== APZ42_020647 Ribokinase in Daphnia magna ==

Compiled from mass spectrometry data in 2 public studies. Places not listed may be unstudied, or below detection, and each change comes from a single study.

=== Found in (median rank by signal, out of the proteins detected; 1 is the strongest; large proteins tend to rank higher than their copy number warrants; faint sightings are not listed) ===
- gut	#470 of 5000 (1 study)
- whole body	#1200 of 4400 (1 study)
- whole organism	#1400 of 2300 (1 study)